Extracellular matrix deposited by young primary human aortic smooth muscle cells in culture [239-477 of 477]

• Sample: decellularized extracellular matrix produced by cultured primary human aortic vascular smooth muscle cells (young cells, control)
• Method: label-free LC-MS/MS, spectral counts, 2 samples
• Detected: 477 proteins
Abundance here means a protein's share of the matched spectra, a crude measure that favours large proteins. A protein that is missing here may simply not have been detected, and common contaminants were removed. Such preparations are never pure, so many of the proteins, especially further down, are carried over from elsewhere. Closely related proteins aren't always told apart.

symbol	accession	name	amount (%)	seen in
RPS11	P62280	Small ribosomal subunit protein uS17	0.07	2/2
COL16A1	Q07092	Collagen alpha-1(XVI) chain	0.068	2/2
RPL30	P62888	Large ribosomal subunit protein eL30	0.067	2/2
NDUFA9	Q16795	NADH dehydrogenase [ubiquinone] 1 alpha subcomplex subunit 9, mitochondrial	0.067	2/2
ALDH1B1	P30837	Aldehyde dehydrogenase X, mitochondrial	0.067	2/2
NDUFA13	Q9P0J0	NADH dehydrogenase [ubiquinone] 1 alpha subcomplex subunit 13	0.067	2/2
RPL8	P62917	Large ribosomal subunit protein uL2	0.067	2/2
HSD17B4	P51659	Peroxisomal multifunctional enzyme type 2	0.066	1/2
FBLN5	Q9UBX5	Fibulin-5	0.066	1/2
RPS2	P15880	Small ribosomal subunit protein uS5	0.066	1/2
TGFB1I1	O43294	Transforming growth factor beta-1-induced transcript 1 protein	0.066	1/2
HNRNPM	P52272	Heterogeneous nuclear ribonucleoprotein M	0.066	1/2
HAPLN1	P10915	Hyaluronan and proteoglycan link protein 1	0.066	1/2
LTBP2	Q14767	Latent-transforming growth factor beta-binding protein 2	0.066	1/2
MPRIP	Q6WCQ1	Myosin phosphatase Rho-interacting protein	0.066	1/2
LDHB	P07195	L-lactate dehydrogenase B chain	0.066	1/2
LRRC59	Q96AG4	Leucine-rich repeat-containing protein 59	0.066	1/2
PDLIM7	Q9NR12	PDZ and LIM domain protein 7	0.066	1/2
DES	P17661	Desmin	0.065	1/2
NNMT	P40261	Nicotinamide N-methyltransferase	0.063	2/2
GSTP1	P09211	Glutathione S-transferase P	0.063	2/2
RAP1B	P61224	Ras-related protein Rap-1b	0.063	2/2
CEMIP	Q8WUJ3	Cell migration-inducing and hyaluronan-binding protein	0.062	2/2
ARF4	P18085	ADP-ribosylation factor 4	0.062	2/2
GARS1	P41250	Glycine--tRNA ligase	0.062	2/2
SFPQ	P23246	Splicing factor, proline- and glutamine-rich	0.062	2/2
ICAM1	P05362	Intercellular adhesion molecule 1	0.062	2/2
SSR4	P51571	Translocon-associated protein subunit delta	0.062	2/2
IKBIP	Q70UQ0	Inhibitor of nuclear factor kappa-B kinase-interacting protein	0.062	2/2
RTN4	Q9NQC3	Reticulon-4	0.062	2/2
PPIB	P23284	Peptidyl-prolyl cis-trans isomerase B	0.062	2/2
CCT8	P50990	T-complex protein 1 subunit theta	0.062	2/2
MYL9	P24844	Myosin regulatory light polypeptide 9	0.059	2/2
EFEMP2	O95967	EGF-containing fibulin-like extracellular matrix protein 2	0.059	2/2
PDLIM5	Q96HC4	PDZ and LIM domain protein 5	0.057	1/2
PPP1R18	Q6NYC8	Phostensin	0.057	1/2
MTCH2	Q9Y6C9	Mitochondrial carrier homolog 2	0.057	1/2
RPL10A	P62906	Large ribosomal subunit protein uL1	0.057	1/2
NEXN	Q0ZGT2	Nexilin	0.057	1/2
ILF2	Q12905	Interleukin enhancer-binding factor 2	0.057	1/2
SAMM50	Q9Y512	Sorting and assembly machinery component 50 homolog	0.057	1/2
COL5A1	P20908	Collagen alpha-1(V) chain	0.057	1/2
LOXL2	Q9Y4K0	Lysyl oxidase homolog 2	0.057	1/2
DDX39B	Q13838	Spliceosome RNA helicase DDX39B	0.057	1/2
LACTB	P83111	Serine beta-lactamase-like protein LACTB, mitochondrial	0.055	2/2
CTPS1	P17812	CTP synthase 1	0.055	2/2
SSR1	P43307	Translocon-associated protein subunit alpha	0.055	2/2
MAVS	Q7Z434	Mitochondrial antiviral-signaling protein	0.054	2/2
PSMC4	P43686	26S proteasome regulatory subunit 6B	0.054	2/2
YWHAQ	P27348	14-3-3 protein theta	0.054	2/2
HNRNPUL2	Q1KMD3	Heterogeneous nuclear ribonucleoprotein U-like protein 2	0.054	2/2
TPM3	P06753	Tropomyosin alpha-3 chain	0.054	2/2
RPS7	P62081	Small ribosomal subunit protein eS7	0.054	2/2
VAT1	Q99536	Synaptic vesicle membrane protein VAT-1 homolog	0.05	2/2
NTM	Q9P121	Neurotrimin	0.05	2/2
RPS23	P62266	Small ribosomal subunit protein uS12	0.05	2/2
GREM1	O60565	Gremlin-1	0.05	2/2
TUFM	P49411	Elongation factor Tu, mitochondrial	0.05	2/2
RPS26	P62854	Small ribosomal subunit protein eS26	0.05	2/2
KPNB1	Q14974	Importin subunit beta-1	0.05	2/2
HLA-A	P04439	HLA class I histocompatibility antigen, A alpha chain	0.05	2/2
GOLT1B	Q9Y3E0	Vesicle transport protein GOT1B	0.05	2/2
PRDX4	Q13162	Peroxiredoxin-4	0.05	2/2
TUBB3	Q13509	Tubulin beta-3 chain	0.05	2/2
PARVA	Q9NVD7	Alpha-parvin	0.05	2/2
DCN	P07585	Decorin	0.05	2/2
PML	P29590	Protein PML	0.05	2/2
EIF4A1	P60842	Eukaryotic initiation factor 4A-I	0.049	1/2
MACROH2A1	O75367	Core histone macro-H2A.1	0.049	1/2
EPRS1	P07814	Bifunctional glutamate/proline--tRNA ligase	0.049	1/2
STAT1	P42224	Signal transducer and activator of transcription 1-alpha/beta	0.049	1/2
CNN3	Q15417	Calponin-3	0.049	1/2
SEC22B	O75396	Vesicle-trafficking protein SEC22b	0.049	1/2
RPS14	P62263	Small ribosomal subunit protein uS11	0.049	1/2
CHCHD3	Q9NX63	MICOS complex subunit MIC19	0.049	1/2
MAP1A	P78559	Microtubule-associated protein 1A	0.049	1/2
RPS10	P46783	Small ribosomal subunit protein eS10	0.049	1/2
ATAD3A	Q9NVI7	ATPase family AAA domain-containing protein 3A	0.049	1/2
LMO7	Q8WWI1	LIM domain only protein 7	0.049	1/2
FAP	Q12884	Prolyl endopeptidase FAP	0.047	2/2
CCT3	P49368	T-complex protein 1 subunit gamma	0.046	2/2
RPL14	P50914	Large ribosomal subunit protein eL14	0.046	2/2
PSMD2	Q13200	26S proteasome non-ATPase regulatory subunit 2	0.046	2/2
LMNB1	P20700	Lamin-B1	0.046	2/2
FBLN2	P98095	Fibulin-2	0.046	2/2
MBOAT7	Q96N66	Membrane-bound acylglycerophosphatidylinositol O-acyltransferase MBOAT7	0.046	2/2
TMEM43	Q9BTV4	Transmembrane protein 43	0.046	2/2
SFXN1	Q9H9B4	Sideroflexin-1	0.046	2/2
RPL18A	Q02543	Large ribosomal subunit protein eL20	0.046	2/2
BST1	Q10588	ADP-ribosyl cyclase/cyclic ADP-ribose hydrolase 2	0.046	2/2
RTRAF	Q9Y224	RNA transcription, translation and transport factor protein	0.046	2/2
MYH11	P35749	Myosin-11	0.046	2/2
IARS1	P41252	Isoleucine--tRNA ligase, cytoplasmic	0.046	2/2
HLA-C	P10321	HLA class I histocompatibility antigen, C alpha chain	0.042	2/2
SURF4	O15260	Surfeit locus protein 4	0.042	2/2
MACF1	Q9UPN3	Microtubule-actin cross-linking factor 1, isoforms 1/2/3/4/5	0.042	2/2
TUBB2A	Q13885	Tubulin beta-2A chain	0.042	2/2
ACTBL2	Q562R1	Beta-actin-like protein 2	0.042	2/2
H2BC26	Q8N257	Histone H2B type 3-B	0.042	2/2
MYOF	Q9NZM1	Myoferlin	0.041	1/2
NDUFV1	P49821	NADH dehydrogenase [ubiquinone] flavoprotein 1, mitochondrial	0.041	1/2
RPS19	P39019	Small ribosomal subunit protein eS19	0.041	1/2
LAMP1	P11279	Lysosome-associated membrane glycoprotein 1	0.041	1/2
CTTN	Q14247	Src substrate cortactin	0.041	1/2
SSBP1	Q04837	Single-stranded DNA-binding protein, mitochondrial	0.041	1/2
VDAC3	Q9Y277	Non-selective voltage-gated ion channel VDAC3	0.041	1/2
AP2A1	O95782	AP-2 complex subunit alpha-1	0.041	1/2
RPS9	P46781	Small ribosomal subunit protein uS4	0.041	1/2
PPIA	P62937	Peptidyl-prolyl cis-trans isomerase A	0.041	1/2
TCP1	P17987	T-complex protein 1 subunit alpha	0.041	1/2
ACTR2	P61160	Actin-related protein 2	0.041	1/2
PLOD3	O60568	Multifunctional procollagen lysine hydroxylase and glycosyltransferase LH3	0.041	1/2
CAPZA1	P52907	F-actin-capping protein subunit alpha-1	0.041	1/2
RPL13	P26373	Large ribosomal subunit protein eL13	0.041	1/2
DLD	P09622	Dihydrolipoyl dehydrogenase, mitochondrial	0.041	1/2
DDX17	Q92841	Probable ATP-dependent RNA helicase DDX17	0.041	1/2
PRDX5	P30044	Peroxiredoxin-5, mitochondrial	0.038	2/2
CAPZB	P47756	F-actin-capping protein subunit beta	0.038	2/2
TUBB4B	P68371	Tubulin beta-4B chain	0.038	2/2
PCOLCE	Q15113	Procollagen C-endopeptidase enhancer 1	0.038	2/2
ILF3	Q12906	Interleukin enhancer-binding factor 3	0.038	2/2
RPL23	P62829	Large ribosomal subunit protein uL14	0.038	2/2
RPS16	P62249	Small ribosomal subunit protein uS9	0.038	2/2
HNRNPH3	P31942	Heterogeneous nuclear ribonucleoprotein H3	0.038	2/2
GLG1	Q92896	Golgi apparatus protein 1	0.038	2/2
EFEMP1	Q12805	EGF-containing fibulin-like extracellular matrix protein 1	0.038	2/2
KCTD12	Q96CX2	BTB/POZ domain-containing protein KCTD12	0.038	2/2
OCIAD1	Q9NX40	OCIA domain-containing protein 1	0.038	2/2
GK3	Q14409	Glycerol kinase 3	0.038	2/2
CTSD	P07339	Cathepsin D	0.038	2/2
CYB5R3	P00387	NADH-cytochrome b5 reductase 3	0.038	2/2
CYC1	P08574	Cytochrome c1, heme protein, mitochondrial	0.038	2/2
P4HA1	P13674	Prolyl 4-hydroxylase subunit alpha-1	0.034	2/2
HK1	P19367	Hexokinase-1	0.034	2/2
TOMM70	O94826	Mitochondrial import receptor subunit TOM70	0.034	2/2
APRT	P07741	Adenine phosphoribosyltransferase	0.034	2/2
MGST3	O14880	Glutathione S-transferase 3, mitochondrial	0.034	2/2
FLOT2	Q14254	Flotillin-2	0.033	1/2
MATR3	P43243	Matrin-3	0.033	1/2
YWHAB	P31946	14-3-3 protein beta/alpha	0.033	1/2
HS2ST1	Q7LGA3	Heparan sulfate 2-O-sulfotransferase 1	0.033	1/2
ARHGAP1	Q07960	Rho GTPase-activating protein 1	0.033	1/2
EEF1D	P29692	Elongation factor 1-delta	0.033	1/2
DCTN2	Q13561	Dynactin subunit 2	0.033	1/2
RBMX	P38159	RNA-binding motif protein, X chromosome	0.033	1/2
SLC3A2	P08195	Amino acid transporter heavy chain SLC3A2	0.033	1/2
GFPT1	Q06210	Glutamine--fructose-6-phosphate aminotransferase [isomerizing] 1	0.033	1/2
MDH2	P40926	Malate dehydrogenase, mitochondrial	0.033	1/2
ARPC1B	O15143	Actin-related protein 2/3 complex subunit 1B	0.033	1/2
TOMM40	O96008	Mitochondrial import receptor subunit TOM40 homolog	0.033	1/2
LRP1	Q07954	Prolow-density lipoprotein receptor-related protein 1	0.033	1/2
SEC13	P55735	Protein SEC13 homolog	0.033	1/2
NDUFB9	Q9Y6M9	NADH dehydrogenase [ubiquinone] 1 beta subcomplex subunit 9	0.033	1/2
PGD	P52209	6-phosphogluconate dehydrogenase, decarboxylating	0.033	1/2
RALY	Q9UKM9	RNA-binding protein Raly	0.033	1/2
CLIC4	Q9Y696	Chloride intracellular channel protein 4	0.033	1/2
RPL24	P83731	Large ribosomal subunit protein eL24	0.033	1/2
ARPC3	O15145	Actin-related protein 2/3 complex subunit 3	0.033	1/2
LMAN1	P49257	Protein ERGIC-53	0.033	1/2
VASP	P50552	Vasodilator-stimulated phosphoprotein	0.033	1/2
SYNPO2	Q9UMS6	Synaptopodin-2	0.033	1/2
KTN1	Q86UP2	Kinectin	0.033	1/2
SERPINE2	P07093	Glia-derived nexin	0.033	1/2
ZYX	Q15942	Zyxin	0.033	1/2
RAB7A	P51149	Ras-related protein Rab-7a	0.033	1/2
LARS1	Q9P2J5	Leucine--tRNA ligase, cytoplasmic	0.033	1/2
TPP1	O14773	Tripeptidyl-peptidase 1	0.033	1/2
AKAP9	Q99996	A-kinase anchor protein 9	0.029	2/2
NDUFS2	O75306	NADH dehydrogenase [ubiquinone] iron-sulfur protein 2, mitochondrial	0.029	2/2
TUBB4A	P04350	Tubulin beta-4A chain	0.029	2/2
CAPNS1	P04632	Calpain small subunit 1	0.029	2/2
EIF3F	O00303	Eukaryotic translation initiation factor 3 subunit F	0.029	2/2
SEC61A1	P61619	Protein transport protein Sec61 subunit alpha isoform 1	0.029	2/2
TRIM25	Q14258	E3 ubiquitin/ISG15 ligase TRIM25	0.029	2/2
H2AC1	Q96QV6	Histone H2A type 1-A	0.029	2/2
BOP1	Q14137	Ribosome biogenesis protein BOP1	0.029	2/2
RSL1D1	O76021	Ribosomal L1 domain-containing protein 1	0.029	2/2
PDCD6IP	Q8WUM4	Programmed cell death 6-interacting protein	0.029	2/2
RPS20	P60866	Small ribosomal subunit protein uS10	0.029	2/2
VARS1	P26640	Valine--tRNA ligase	0.029	2/2
RPL11	P62913	Large ribosomal subunit protein uL5	0.029	2/2
PRDX3	P30048	Thioredoxin-dependent peroxide reductase, mitochondrial	0.029	2/2
PLOD2	O00469	Procollagen-lysine,2-oxoglutarate 5-dioxygenase 2	0.025	1/2
CLIC1	O00299	Chloride intracellular channel protein 1	0.025	1/2
ASS1	P00966	Argininosuccinate synthase	0.025	1/2
EIF6	P56537	Eukaryotic translation initiation factor 6	0.025	1/2
PURA	Q00577	Transcriptional activator protein Pur-alpha	0.025	1/2
RACK1	P63244	Small ribosomal subunit protein RACK1	0.025	1/2
SEPTIN7	Q16181	Septin-7	0.025	1/2
COX4I1	P13073	Cytochrome c oxidase subunit 4 isoform 1, mitochondrial	0.025	1/2
RPL27	P61353	Large ribosomal subunit protein eL27	0.025	1/2
KIF5B	P33176	Kinesin-1 heavy chain	0.025	1/2
PTX3	P26022	Pentraxin-related protein PTX3	0.025	1/2
MFGE8	Q08431	Lactadherin	0.025	1/2
SLMAP	Q14BN4	Sarcolemmal membrane-associated protein	0.025	1/2
LMOD1	P29536	Leiomodin-1	0.025	1/2
FXR1	P51114	RNA-binding protein FXR1	0.025	1/2
SMTN	P53814	Smoothelin	0.025	1/2
TOMM22	Q9NS69	Mitochondrial import receptor subunit TOM22 homolog	0.025	1/2
BASP1	P80723	Brain acid soluble protein 1	0.025	1/2
LOXL1	Q08397	Lysyl oxidase homolog 1	0.025	1/2
P3H3	Q8IVL6	Prolyl 3-hydroxylase 3	0.025	1/2
UGDH	O60701	UDP-glucose 6-dehydrogenase	0.025	1/2
PLIN3	O60664	Perilipin-3	0.025	1/2
RAB11B	Q15907	Ras-related protein Rab-11B	0.025	1/2
IPO5	O00410	Importin-5	0.025	1/2
MRC2	Q9UBG0	C-type mannose receptor 2	0.025	1/2
EIF3A	Q14152	Eukaryotic translation initiation factor 3 subunit A	0.025	1/2
RARS1	P54136	Arginine--tRNA ligase, cytoplasmic	0.025	1/2
PGAM1	P18669	Phosphoglycerate mutase 1	0.025	1/2
CAPN1	P07384	Calpain-1 catalytic subunit	0.025	1/2
KHDRBS1	Q07666	KH domain-containing, RNA-binding, signal transduction-associated protein 1	0.025	1/2
TOP2B	Q02880	DNA topoisomerase 2-beta	0.025	1/2
RFTN1	Q14699	Raftlin	0.025	1/2
PHGDH	O43175	D-3-phosphoglycerate dehydrogenase	0.025	1/2
OGDH	Q02218	2-oxoglutarate dehydrogenase complex component E1	0.025	1/2
MMP2	P08253	72 kDa type IV collagenase	0.025	1/2
CAPZA2	P47755	F-actin-capping protein subunit alpha-2	0.025	1/2
PSMD3	O43242	26S proteasome non-ATPase regulatory subunit 3	0.025	1/2
ENAH	Q8N8S7	Protein enabled homolog	0.025	1/2
PCBP2	Q15366	Poly(rC)-binding protein 2	0.025	1/2
ESYT1	Q9BSJ8	Extended synaptotagmin-1	0.025	1/2
RUVBL1	Q9Y265	RuvB-like 1	0.025	1/2
RPS15A	P62244	Small ribosomal subunit protein uS8	0.025	1/2
AEBP1	Q8IUX7	Adipocyte enhancer-binding protein 1	0.025	1/2
CD44	P16070	CD44 antigen	0.025	1/2
RTCB	Q9Y3I0	RNA-splicing ligase RtcB homolog	0.025	1/2
EMD	P50402	Emerin	0.025	1/2
RSU1	Q15404	Ras suppressor protein 1	0.025	1/2
HNRNPD	Q14103	Heterogeneous nuclear ribonucleoprotein D0	0.025	1/2
NME1	P15531	Nucleoside diphosphate kinase A	0.025	1/2
PBXIP1	Q96AQ6	Pre-B-cell leukemia transcription factor-interacting protein 1	0.025	1/2
CRTAP	O75718	Cartilage-associated protein	0.025	1/2
PSMC5	P62195	26S proteasome regulatory subunit 8	0.025	1/2
ACTR1A	P61163	Alpha-centractin	0.025	1/2
RPL15	P61313	Large ribosomal subunit protein eL15	0.025	1/2
ANXA11	P50995	Annexin A11	0.025	1/2
RPS6	P62753	Small ribosomal subunit protein eS6	0.025	1/2
DHX9	Q08211	ATP-dependent RNA helicase A	0.025	1/2